Title: Biotin carboxylase (accC), Pseudomonas aeruginosa

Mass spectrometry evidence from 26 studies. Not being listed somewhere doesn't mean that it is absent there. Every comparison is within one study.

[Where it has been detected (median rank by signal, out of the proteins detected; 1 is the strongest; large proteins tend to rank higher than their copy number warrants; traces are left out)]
cultured cells (Pseudomonas aeruginosa with Pseudomonas phage phiKZ) — #95 of 3000 (2 studies, 82 to 110)
cultured cells — #88 of 2300 (20 studies, middle half 57 to 120)
intracellular in epithelial cells (Pseudomonas aeruginosa with Homo sapiens) — #170 of 4200 (1 study)
cultured cells (Pseudomonas aeruginosa with Pseudomonas phage WCHPA-P1) — #160 of 3400 (1 study)
cultured cells (Pseudomonas aeruginosa with Achromobacter xylosoxidans) — #210 of 840 (1 study)
pellicle biofilm — #520 of 1800 (1 study)

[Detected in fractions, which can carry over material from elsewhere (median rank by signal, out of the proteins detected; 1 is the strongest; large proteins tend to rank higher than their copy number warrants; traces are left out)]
cultured cells, cell surface — #55 of 930 (1 study)
cultured cells, soluble fraction — #130 of 2200 (1 study)
cultured cells, membranes — #290 of 3600 (1 study)
cultured cells, extracellular vesicles — #210 of 1800 (1 study)

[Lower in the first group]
Pseudomonas aeruginosa clinical isolate LESB58 grown in cation-adjusted Mueller-Hinton broth; carbenicillin (4 h) vs untreated 4 h control: 1.6x (n=4)